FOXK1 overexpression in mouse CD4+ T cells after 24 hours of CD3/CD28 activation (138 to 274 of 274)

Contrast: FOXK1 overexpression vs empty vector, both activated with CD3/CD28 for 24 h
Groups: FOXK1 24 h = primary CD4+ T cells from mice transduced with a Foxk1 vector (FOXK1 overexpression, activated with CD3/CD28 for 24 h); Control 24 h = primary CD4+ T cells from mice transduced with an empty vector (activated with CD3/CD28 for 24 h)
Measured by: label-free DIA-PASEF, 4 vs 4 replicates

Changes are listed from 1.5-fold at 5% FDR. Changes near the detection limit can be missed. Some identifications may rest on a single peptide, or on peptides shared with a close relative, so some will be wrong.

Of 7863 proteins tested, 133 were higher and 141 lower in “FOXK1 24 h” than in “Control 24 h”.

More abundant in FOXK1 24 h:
Pde6d, Retinal rod rhodopsin-sensitive cGMP 3',5'-cyclic phosphodiesterase subunit delta | 1.7×, 4/4 agree
Plin2, Perilipin-2 | 1.7×, 4/4 agree
Aurka, Aurora kinase A | 1.7×, 4/4 agree
Cox18, Cytochrome c oxidase assembly protein COX18, mitochondrial | 1.7×, 4/4 agree
Elmo2, Engulfment and cell motility protein 2 | 1.7×, 4/4 agree
Stau2, Double-stranded RNA-binding protein Staufen homolog 2 | 1.7×, 4/4 agree
Serinc3, Serine incorporator 3 | 1.7×, 4/4 agree
Tpp1, Tripeptidyl-peptidase 1 | 1.7×, 4/4 agree
Fbxl15, F-box/LRR-repeat protein 15 | 1.7×, 4/4 agree
Tent4a, Terminal nucleotidyltransferase 4A | 1.7×, 4/4 agree
Ccne2, G1/S-specific cyclin-E2 | 1.7×, 4/4 agree
Nedd9, Enhancer of filamentation 1 | 1.6×, 4/4 agree
Neu1, Sialidase-1 | 1.6×, 4/4 agree
Tnfrsf10b, Tumor necrosis factor receptor superfamily member 10B | 1.6×, 4/4 agree
Tgfbr1, TGF-beta receptor type-1 | 1.6×, 4/4 agree
Donson, Protein downstream neighbor of Son | 1.6×, 4/4 agree
Srxn1, Sulfiredoxin-1 | 1.6×, 4/4 agree
Abl2, Tyrosine-protein kinase | 1.6×, 4/4 agree
Odc1, Ornithine decarboxylase | 1.6×, 4/4 agree
Selenos, Selenoprotein S | 1.6×, 4/4 agree
Senp2, Sentrin-specific protease 2 | 1.6×, 4/4 agree
Gstt3, Glutathione S-transferase theta-3 | 1.6×, 4/4 agree
Nek1, Serine/threonine-protein kinase Nek1 | 1.6×, 4/4 agree
Ddt, D-dopachrome decarboxylase | 1.6×, 4/4 agree
Tspan31, Tetraspanin-31 | 1.6×, 4/4 agree
Fbxo9, F-box only protein 9 | 1.6×, 4/4 agree
Sema4b, Semaphorin-4B | 1.6×, 4/4 agree
Ccnb1, G2/mitotic-specific cyclin-B1 | 1.6×, 4/4 agree
Tiam1, Rho guanine nucleotide exchange factor TIAM1 | 1.6×, 4/4 agree
Lfng, Beta-1,3-N-acetylglucosaminyltransferase lunatic fringe | 1.6×, 4/4 agree
Scin, Scinderin | 1.6×, 4/4 agree
Ehbp1l1, EH domain binding protein 1-like 1 | 1.6×, 4/4 agree
Galnt3, Polypeptide N-acetylgalactosaminyltransferase 3 | 1.6×, 4/4 agree
Fam241a, Uncharacterized protein FAM241A | 1.6×, 4/4 agree
Nrp1, Neuropilin-1 | 1.6×, 4/4 agree
Relb, Transcription factor RelB | 1.6×, 4/4 agree
Prr11, Proline-rich protein 11 | 1.6×, 4/4 agree
Jun, Transcription factor Jun | 1.6×, 4/4 agree
Smad3, Mothers against decapentaplegic homolog 3 | 1.6×, 4/4 agree
Cpox, Oxygen-dependent coproporphyrinogen-III oxidase, mitochondrial | 1.6×, 4/4 agree
Fbxo30, F-box only protein 30 | 1.6×, 4/4 agree
Mgat5, Alpha-1,6-mannosylglycoprotein 6-beta-N-acetylglucosaminyltransferase A | 1.6×, 4/4 agree
Cmtr2, Cap-specific mRNA (nucleoside-2'-O-)-methyltransferase 2 | 1.5×, 4/4 agree
Zfp748, Zinc finger protein 748 | 1.5×, 3/3 agree
Pxn, Paxillin | 1.5×, 4/4 agree
Smim26, Gene model 561, (NCBI) | 1.5×, 4/4 agree
Larp1b, La ribonucleoprotein domain family, member 1B | 1.5×, 4/4 agree
Itga5, Integrin alpha-5 | 1.5×, 4/4 agree
Shtn1, Shootin-1 | 1.5×, 4/4 agree
Plk1, Serine/threonine-protein kinase PLK1 | 1.5×, 4/4 agree
Idi2, Isopentenyl-diphosphate delta-isomerase 2 | 1.5×, 4/4 agree
Ptprs, Receptor-type tyrosine-protein phosphatase S | 1.5×, 4/4 agree
Tspan14, Tetraspanin-14 | 1.5×, 4/4 agree
Zbtb7b, Zinc finger and BTB domain-containing protein 7B | 1.5×, 4/4 agree
Borcs6, BLOC-1-related complex subunit 6 | 1.5×, 4/4 agree
Icos, Inducible T-cell costimulator | 1.5×, 4/4 agree
Zswim8, Zinc finger SWIM domain-containing protein 8 | 1.5×, 4/4 agree
Uap1, UDP-N-acetylhexosamine pyrophosphorylase | 1.5×, 4/4 agree
Sec24d, Sec24 related gene family, member D (S. cerevisiae) | 1.5×, 4/4 agree
Tacc3, Transforming acidic coiled-coil-containing protein 3 | 1.5×, 4/4 agree
Atraid, All-trans retinoic acid-induced differentiation factor | 1.5×, 3/3 agree
Cd82, CD82 antigen | 1.5×, 4/4 agree
Gpat3, Glycerol-3-phosphate acyltransferase 3 | 1.5×, 4/4 agree
Spint2, Kunitz-type protease inhibitor 2 | 1.5×, 4/4 agree

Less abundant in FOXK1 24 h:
Serpinf1, Pigment epithelium-derived factor | 1.6×, 4/4 agree
Fars2, Phenylalanine--tRNA ligase, mitochondrial | 1.6×, 4/4 agree
Cpq, Carboxypeptidase Q | 1.6×, 4/4 agree
Rcc2, Protein RCC2 | 1.6×, 4/4 agree
Btla, B- and T-lymphocyte attenuator | 1.6×, 4/4 agree
Hadha, Trifunctional enzyme subunit alpha, mitochondrial | 1.6×, 4/4 agree
Itih4, Inter alpha-trypsin inhibitor, heavy chain 4 | 1.6×, 4/4 agree
Msrb2, Methionine-R-sulfoxide reductase B2, mitochondrial | 1.6×, 4/4 agree
Efemp1, EGF-containing fibulin-like extracellular matrix protein 1 | 1.6×, 4/4 agree
Skap1, Src kinase-associated phosphoprotein 1 | 1.6×, 4/4 agree
Acadsb, Short/branched chain specific acyl-CoA dehydrogenase, mitochondrial | 1.6×, 4/4 agree
Dhrs7, Dehydrogenase/reductase SDR family member 7 | 1.6×, 4/4 agree
Gzma, Granzyme A | 1.6×, 4/4 agree
Lancl1, Glutathione S-transferase LANCL1 | 1.6×, 4/4 agree
Mfge8, Lactadherin | 1.6×, 4/4 agree
Ncf1, Neutrophil cytosol factor 1 | 1.6×, 4/4 agree
Fxn, Frataxin, mitochondrial | 1.6×, 4/4 agree
Satb1, DNA-binding protein SATB1 | 1.6×, 4/4 agree
Gzmb, Granzyme B(G,H) | 1.6×, 4/4 agree
Cd83, CD83 antigen | 1.6×, 4/4 agree
Kif7, Kinesin-like protein KIF7 | 1.6×, 3/3 agree
Soat2, Sterol O-acyltransferase 2 | 1.6×, 4/4 agree
Acsf2, Medium-chain acyl-CoA ligase ACSF2, mitochondrial | 1.6×, 4/4 agree
Tmem177, Transmembrane protein 177 | 1.6×, 4/4 agree
Apool, MICOS complex subunit Mic27 | 1.6×, 4/4 agree
Acad10, Acyl-CoA dehydrogenase family member 10 | 1.6×, 4/4 agree
Nfil3, Nuclear factor interleukin-3-regulated protein | 1.6×, 4/4 agree
Cers4, Ceramide synthase 4 | 1.6×, 4/4 agree
Lpin1, Phosphatidate phosphatase LPIN1 | 1.6×, 3/3 agree
Tecr, Very-long-chain enoyl-CoA reductase | 1.6×, 4/4 agree
Hspbap1, HSPB1-associated protein 1 | 1.6×, 4/4 agree
Zfp36l1, mRNA decay activator protein ZFP36L1 | 1.6×, 4/4 agree
Trim14, Tripartite motif-containing protein 14 | 1.6×, 4/4 agree
Il2, Interleukin-2 | 1.6×, 4/4 agree
Nenf, Neudesin | 1.6×, 4/4 agree
Plac8, Placenta-specific gene 8 protein | 1.6×, 4/4 agree
Comp, Cartilage oligomeric matrix protein | 1.6×, 4/4 agree
Sigirr, Single Ig IL-1-related receptor | 1.6×, 4/4 agree
Lpxn, Leupaxin | 1.6×, 4/4 agree
Mndal, Myeloid nuclear differentiation antigen like | 1.6×, 4/4 agree
Cd40lg, CD40 ligand | 1.6×, 4/4 agree
Trim12c, Tripartite motif-containing 12C | 1.6×, 4/4 agree
Ctss, Cathepsin S | 1.5×, 4/4 agree
Ccs, Copper chaperone for superoxide dismutase | 1.5×, 4/4 agree
Fundc2, FUN14 domain-containing protein 2 | 1.5×, 4/4 agree
Me2, NAD-dependent malic enzyme, mitochondrial | 1.5×, 4/4 agree
Rilpl2, RILP-like protein 2 | 1.5×, 4/4 agree
Gnptab, N-acetylglucosamine-1-phosphotransferase subunits alpha/beta | 1.5×, 4/4 agree
Thbs4, Thrombospondin-4 | 1.5×, 4/4 agree
Rnf213, E3 ubiquitin-protein ligase RNF213 | 1.5×, 4/4 agree
Accs, 1-aminocyclopropane-1-carboxylate synthase-like protein 1 | 1.5×, 3/3 agree
Rab6b, Ras-related protein Rab-6B | 1.5×, 4/4 agree
Wdr45, WD repeat domain phosphoinositide-interacting protein 4 | 1.5×, 4/4 agree
Hsd11b1, 11-beta-hydroxysteroid dehydrogenase 1 | 1.5×, 4/4 agree
Cdca7l, Cell division cycle-associated 7-like protein | 1.5×, 4/4 agree
F2, Prothrombin | 1.5×, 4/4 agree
Timm21, Mitochondrial import inner membrane translocase subunit Tim21 | 1.5×, 4/4 agree
Pdcd4, Programmed cell death protein 4 | 1.5×, 4/4 agree
Pxmp4, Peroxisomal membrane protein 4 | 1.5×, 4/4 agree
Fn1, Fibronectin | 1.5×, 4/4 agree
Mpdu1, Mannose-P-dolichol utilization defect 1 protein | 1.5×, 4/4 agree
Rab3d, Ras-related protein Rab-3D | 1.5×, 4/4 agree
Atl3, Atlastin-3 | 1.5×, 4/4 agree
Apoh, Beta-2-glycoprotein 1 | 1.5×, 4/4 agree
Ttr, Transthyretin | 1.5×, 4/4 agree
Tmco6, Transmembrane and coiled-coil domain-containing protein 6 | 1.5×, 4/4 agree
Pdk1, [Pyruvate dehydrogenase (acetyl-transferring)] kinase isozyme 1, mitochondrial | 1.5×, 4/4 agree
Nemp1, Nuclear envelope integral membrane protein 1 | 1.5×, 4/4 agree
Ifi35, Interferon-induced 35 kDa protein homolog | 1.5×, 4/4 agree
Acads, Short-chain specific acyl-CoA dehydrogenase, mitochondrial | 1.5×, 4/4 agree
Crmp1, Dihydropyrimidinase-related protein 1 | 1.5×, 4/4 agree
Dipk1a, Divergent protein kinase domain 1A | 1.5×, 4/4 agree
Smyd3, Histone-lysine N-methyltransferase SMYD3 | 1.5×, 4/4 agree